== Synaptotagmin-like protein 5 (Sytl5) in Mus musculus ==

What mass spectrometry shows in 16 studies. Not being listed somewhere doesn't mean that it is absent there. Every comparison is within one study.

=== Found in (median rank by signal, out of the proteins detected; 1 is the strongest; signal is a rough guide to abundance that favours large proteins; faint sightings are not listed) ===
* MIN6 cells — #2200 of 8300 (1 study)
* KP-1 cells — #1500 of 3600 (1 study)
* saliva — #1200 of 2200 (1 study)
* pancreatic islets — #2600 of 8400 (3 studies, 1900 to 3500)
* KPK cells — #1800 of 3700 (1 study)
* striatum — #3400 of 8800 (1 study)
* pancreas — #3300 of 7400 (2 studies, 2400 to 4200)
* nucleus accumbens — #3400 of 5400 (1 study)
* pancreatic cancer cells — #4500 of 7100 (1 study)
* brain — #5300 of 9700 (2 studies, 4500 to 6100)

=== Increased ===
* NPLC0393 vs no NPLC0393, both with CCl4, in liver of male C57BL/6 mice: 2.6x (n=3)

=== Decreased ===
* CCl4 vs olive oil control, in liver of male C57BL/6 mice: 2.3x (n=3)

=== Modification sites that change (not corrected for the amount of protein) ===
* S211 phosphorylation (Q80T23): TrkC D240A;D242A knock-in vs wild type, in cortex of 4-6 week-old mice: 1.5x higher (n=4)
* S211 phosphorylation (Q80T23): Fgfr2 lacking exon 18 fused to Bicc1 vs full-length Fgfr2 fused to Bicc1, in mouse NMuMG mammary epithelial cells stably expressing the indicated construct: 2.3x higher (n=3)
* S358 phosphorylation (Q80T23): Fgfr2 lacking exon 18 fused to Bicc1 vs full-length Fgfr2 fused to Bicc1, in mouse NMuMG mammary epithelial cells stably expressing the indicated construct: 2.2x higher (n=3)